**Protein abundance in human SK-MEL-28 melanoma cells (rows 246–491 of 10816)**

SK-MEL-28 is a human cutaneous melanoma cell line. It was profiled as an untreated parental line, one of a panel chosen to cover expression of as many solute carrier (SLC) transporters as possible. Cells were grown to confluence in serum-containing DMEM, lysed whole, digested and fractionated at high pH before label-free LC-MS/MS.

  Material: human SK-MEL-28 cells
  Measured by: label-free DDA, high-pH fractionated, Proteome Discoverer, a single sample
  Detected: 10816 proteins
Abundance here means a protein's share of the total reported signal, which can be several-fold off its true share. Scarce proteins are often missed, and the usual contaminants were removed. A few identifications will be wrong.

| Rank | Gene | Protein id | Abundance (%) |
| --- | --- | --- | --- |
| 246 | CAND1 | Q86VP6 | 0.068 |
| 247 | EIF3C | Q99613 | 0.068 |
| 248 | PRDX4 | Q13162 | 0.068 |
| 249 | RTN4 | Q9NQC3 | 0.067 |
| 250 | RPL13A | P40429 | 0.067 |
| 251 | AARS1 | P49588 | 0.067 |
| 252 | ZC3H15 | Q8WU90 | 0.067 |
| 253 | UGDH | O60701 | 0.067 |
| 254 | PLIN3 | O60664 | 0.067 |
| 255 | ACSL3 | O95573 | 0.067 |
| 256 | KHSRP | Q92945 | 0.066 |
| 257 | H1-5 | P16401 | 0.066 |
| 258 | RPS25 | P62851 | 0.065 |
| 259 | APMAP | Q9HDC9 | 0.065 |
| 260 | FN1 | P02751 | 0.065 |
| 261 | SLC25A3 | Q00325 | 0.065 |
| 262 | MCAM | P43121 | 0.065 |
| 263 | UQCRC2 | P22695 | 0.065 |
| 264 | RANGAP1 | P46060 | 0.065 |
| 265 | LARS1 | Q9P2J5 | 0.064 |
| 266 | UPF1 | Q92900 | 0.064 |
| 267 | DDX5 | P17844 | 0.064 |
| 268 | STRAP | Q9Y3F4 | 0.064 |
| 269 | RPL35 | P42766 | 0.064 |
| 270 | AKR1A1 | P14550 | 0.064 |
| 271 | VARS1 | P26640 | 0.064 |
| 272 | RPL27A | P46776 | 0.064 |
| 273 | SERPINH1 | P50454 | 0.064 |
| 274 | GMPS | P49915 | 0.064 |
| 275 | RPL28 | P46779 | 0.063 |
| 276 | PHB1 | P35232 | 0.063 |
| 277 | RPS26 | P62854 | 0.063 |
| 278 | ACTR3 | P61158 | 0.063 |
| 279 | CAPZB | P47756 | 0.062 |
| 280 | COPG1 | Q9Y678 | 0.062 |
| 281 | BCAP31 | P51572 | 0.062 |
| 282 | LRRC59 | Q96AG4 | 0.062 |
| 283 | PSAT1 | Q9Y617 | 0.062 |
| 284 | PRPF8 | Q6P2Q9 | 0.062 |
| 285 | MCM2 | P49736 | 0.062 |
| 286 | HSD17B12 | Q53GQ0 | 0.062 |
| 287 | SRRM2 | Q9UQ35 | 0.061 |
| 288 | PSMD11 | O00231 | 0.061 |
| 289 | ATP2A2 | P16615 | 0.061 |
| 290 | SYNCRIP | O60506 | 0.061 |
| 291 | G6PD | P11413 | 0.061 |
| 292 | NAMPT | P43490 | 0.061 |
| 293 | PSMD1 | Q99460 | 0.06 |
| 294 | RALY | Q9UKM9 | 0.06 |
| 295 | NUMA1 | Q14980 | 0.06 |
| 296 | RSL1D1 | O76021 | 0.06 |
| 297 | MCM6 | Q14566 | 0.06 |
| 298 | ALDH18A1 | P54886 | 0.06 |
| 299 | RPS20 | P60866 | 0.06 |
| 300 | S100A11 | P31949 | 0.06 |
| 301 | RPS15 | P62841 | 0.059 |
| 302 | ALDH1A1 | P00352 | 0.059 |
| 303 | SF3B2 | Q13435 | 0.059 |
| 304 | GFPT1 | Q06210 | 0.059 |
| 305 | ALDOC | P09972 | 0.059 |
| 306 | RPS16 | P62249 | 0.059 |
| 307 | CSDE1 | O75534 | 0.059 |
| 308 | PGM1 | P36871 | 0.058 |
| 309 | FH | P07954 | 0.058 |
| 310 | PACSIN2 | Q9UNF0 | 0.058 |
| 311 | MCM7 | P33993 | 0.058 |
| 312 | PRKAR1A | P10644 | 0.058 |
| 313 | PLOD3 | O60568 | 0.058 |
| 314 | SARS1 | P49591 | 0.058 |
| 315 | YARS1 | P54577 | 0.057 |
| 316 | LMNB2 | Q03252 | 0.057 |
| 317 | OLA1 | Q9NTK5 | 0.057 |
| 318 | MCM4 | P33991 | 0.057 |
| 319 | EIF5B | O60841 | 0.057 |
| 320 | PCMT1 | P22061 | 0.057 |
| 321 | MYBBP1A | Q9BQG0 | 0.057 |
| 322 | STAU1 | O95793 | 0.056 |
| 323 | SF3A1 | Q15459 | 0.056 |
| 324 | MACF1 | Q9UPN3 | 0.056 |
| 325 | ARPC2 | O15144 | 0.056 |
| 326 | ETFB | P38117 | 0.056 |
| 327 | LMNB1 | P20700 | 0.055 |
| 328 | EZR | P15311 | 0.055 |
| 329 | PGD | P52209 | 0.055 |
| 330 | IPO7 | O95373 | 0.055 |
| 331 | SF3B3 | Q15393 | 0.055 |
| 332 | COPB1 | P53618 | 0.055 |
| 333 | MAPRE1 | Q15691 | 0.055 |
| 334 | ACTR2 | P61160 | 0.054 |
| 335 | LONP1 | P36776 | 0.054 |
| 336 | ARMC9 | Q7Z3E5 | 0.054 |
| 337 | GART | P22102 | 0.054 |
| 338 | EFTUD2 | Q15029 | 0.054 |
| 339 | CNDP2 | Q96KP4 | 0.054 |
| 340 | MAT2A | P31153 | 0.054 |
| 341 | GOLGB1 | Q14789 | 0.054 |
| 342 | RPS15A | P62244 | 0.054 |
| 343 | HNRNPA1 | P09651 | 0.053 |
| 344 | RPL21 | P46778 | 0.053 |
| 345 | SRSF1 | Q07955 | 0.053 |
| 346 | TXNDC5 | Q8NBS9 | 0.053 |
| 347 | NARS1 | O43776 | 0.053 |
| 348 | AK2 | P54819 | 0.052 |
| 349 | GLO1 | Q04760 | 0.052 |
| 350 | PSMA7 | O14818 | 0.052 |
| 351 | RAB1A | P62820 | 0.052 |
| 352 | EIF3I | Q13347 | 0.051 |
| 353 | PSMC1 | P62191 | 0.051 |
| 354 | LMAN1 | P49257 | 0.051 |
| 355 | VDAC2 | P45880 | 0.051 |
| 356 | MIF | P14174 | 0.051 |
| 357 | LTA4H | P09960 | 0.051 |
| 358 | SEPTIN2 | Q15019 | 0.051 |
| 359 | NME1 | P15531 | 0.051 |
| 360 | CBR1 | P16152 | 0.051 |
| 361 | YBX1 | P67809 | 0.051 |
| 362 | RPL24 | P83731 | 0.051 |
| 363 | SRM | P19623 | 0.051 |
| 364 | MCM5 | P33992 | 0.051 |
| 365 | COPB2 | P35606 | 0.051 |
| 366 | ARHGEF2 | Q92974 | 0.05 |
| 367 | HK1 | P19367 | 0.05 |
| 368 | KTN1 | Q86UP2 | 0.05 |
| 369 | CAPN2 | P17655 | 0.05 |
| 370 | XPO1 | O14980 | 0.05 |
| 371 | HNRNPD | Q14103 | 0.05 |
| 372 | RUVBL2 | Q9Y230 | 0.05 |
| 373 | FBL | P22087 | 0.05 |
| 374 | ETFA | P13804 | 0.05 |
| 375 | CHCHD3 | Q9NX63 | 0.05 |
| 376 | MTDH | Q86UE4 | 0.049 |
| 377 | PHB2 | Q99623 | 0.049 |
| 378 | MARS1 | P56192 | 0.049 |
| 379 | RPS12 | P25398 | 0.049 |
| 380 | RPS7 | P62081 | 0.049 |
| 381 | FARSB | Q9NSD9 | 0.049 |
| 382 | ATP5PO | P48047 | 0.049 |
| 383 | UGGT1 | Q9NYU2 | 0.049 |
| 384 | HSPA2 | P54652 | 0.049 |
| 385 | USO1 | O60763 | 0.049 |
| 386 | OPA1 | O60313 | 0.049 |
| 387 | MARCKS | P29966 | 0.049 |
| 388 | PTBP1 | P26599 | 0.048 |
| 389 | HEXB | P07686 | 0.048 |
| 390 | PSMA5 | P28066 | 0.048 |
| 391 | SEC31A | O94979 | 0.048 |
| 392 | RPS17 | P08708 | 0.048 |
| 393 | DDX24 | Q9GZR7 | 0.048 |
| 394 | SDHA | P31040 | 0.048 |
| 395 | HSD17B4 | P51659 | 0.048 |
| 396 | LAP3 | P28838 | 0.048 |
| 397 | CALM3 | P0DP25 | 0.048 |
| 398 | HNRNPAB | Q99729 | 0.047 |
| 399 | APEX1 | P27695 | 0.047 |
| 400 | ACADM | P11310 | 0.047 |
| 401 | ASAH1 | Q13510 | 0.047 |
| 402 | HNRNPH1 | P31943 | 0.047 |
| 403 | CDC37 | Q16543 | 0.047 |
| 404 | RPL32 | P62910 | 0.047 |
| 405 | SMC4 | Q9NTJ3 | 0.047 |
| 406 | RANBP2 | P49792 | 0.047 |
| 407 | PSMC5 | P62195 | 0.046 |
| 408 | PDCD6IP | Q8WUM4 | 0.046 |
| 409 | TCOF1 | Q13428 | 0.046 |
| 410 | ARHGDIA | P52565 | 0.046 |
| 411 | ILF2 | Q12905 | 0.046 |
| 412 | PSMC4 | P43686 | 0.046 |
| 413 | FKBP4 | Q02790 | 0.046 |
| 414 | SQSTM1 | Q13501 | 0.046 |
| 415 | CSRP1 | P21291 | 0.046 |
| 416 | ARCN1 | P48444 | 0.046 |
| 417 | STOML2 | Q9UJZ1 | 0.046 |
| 418 | ARF4 | P18085 | 0.045 |
| 419 | YWHAH | Q04917 | 0.045 |
| 420 | FLNB | O75369 | 0.045 |
| 421 | CTNNA1 | P35221 | 0.045 |
| 422 | NSFL1C | Q9UNZ2 | 0.045 |
| 423 | SMC2 | O95347 | 0.045 |
| 424 | RPL35A | P18077 | 0.045 |
| 425 | LMAN2 | Q12907 | 0.045 |
| 426 | CAPZA1 | P52907 | 0.045 |
| 427 | HINT1 | P49773 | 0.045 |
| 428 | RUVBL1 | Q9Y265 | 0.045 |
| 429 | CS | O75390 | 0.045 |
| 430 | PEPD | P12955 | 0.045 |
| 431 | MACROH2A1 | O75367 | 0.044 |
| 432 | MYO1C | O00159 | 0.044 |
| 433 | AKAP12 | Q02952 | 0.044 |
| 434 | CALD1 | Q05682 | 0.044 |
| 435 | API5 | Q9BZZ5 | 0.044 |
| 436 | DDOST | P39656 | 0.044 |
| 437 | RPL9 | P32969 | 0.044 |
| 438 | ARF3 | P61204 | 0.044 |
| 439 | NOP56 | O00567 | 0.044 |
| 440 | C1QBP | Q07021 | 0.044 |
| 441 | RANBP1 | P43487 | 0.043 |
| 442 | PSMA1 | P25786 | 0.043 |
| 443 | UBA2 | Q9UBT2 | 0.043 |
| 444 | NDUFS1 | P28331 | 0.043 |
| 445 | RBM14 | Q96PK6 | 0.043 |
| 446 | RPL38 | P63173 | 0.043 |
| 447 | EIF2S2 | P20042 | 0.043 |
| 448 | HNRNPF | P52597 | 0.043 |
| 449 | CTPS1 | P17812 | 0.042 |
| 450 | PAICS | P22234 | 0.042 |
| 451 | FXR1 | P51114 | 0.042 |
| 452 | PSMC6 | P62333 | 0.042 |
| 453 | EHD4 | Q9H223 | 0.042 |
| 454 | EIF4A3 | P38919 | 0.042 |
| 455 | ADAR | P55265 | 0.042 |
| 456 | ATP1B3 | P54709 | 0.042 |
| 457 | KHDRBS1 | Q07666 | 0.042 |
| 458 | CLIC4 | Q9Y696 | 0.042 |
| 459 | RCN1 | Q15293 | 0.042 |
| 460 | EIF4B | P23588 | 0.042 |
| 461 | SERPINB6 | P35237 | 0.042 |
| 462 | LRRC47 | Q8N1G4 | 0.042 |
| 463 | FKBP10 | Q96AY3 | 0.041 |
| 464 | DDX46 | Q7L014 | 0.041 |
| 465 | PSMA6 | P60900 | 0.041 |
| 466 | EIF3L | Q9Y262 | 0.041 |
| 467 | TARS1 | P26639 | 0.041 |
| 468 | NPEPPS | P55786 | 0.041 |
| 469 | CAPS | Q13938 | 0.041 |
| 470 | TIMM50 | Q3ZCQ8 | 0.041 |
| 471 | FUS | P35637 | 0.04 |
| 472 | RPL31 | P62899 | 0.04 |
| 473 | FABP5 | Q01469 | 0.04 |
| 474 | TXNRD1 | Q16881 | 0.04 |
| 475 | PDXDC1 | Q6P996 | 0.04 |
| 476 | TUBA1C | Q9BQE3 | 0.04 |
| 477 | PTGES3 | Q15185 | 0.04 |
| 478 | TPD52L2 | O43399 | 0.04 |
| 479 | DDT | P30046 | 0.04 |
| 480 | NIBAN2 | Q96TA1 | 0.04 |
| 481 | PLOD1 | Q02809 | 0.04 |
| 482 | RPL30 | P62888 | 0.04 |
| 483 | KIF5B | P33176 | 0.04 |
| 484 | RPS23 | P62266 | 0.04 |
| 485 | ITGB1 | P05556 | 0.04 |
| 486 | HDGF | P51858 | 0.04 |
| 487 | RCC2 | Q9P258 | 0.04 |
| 488 | ACADVL | P49748 | 0.039 |
| 489 | EIF3G | O75821 | 0.039 |
| 490 | BCLAF1 | Q9NYF8 | 0.039 |
| 491 | EIF5A | P63241 | 0.039 |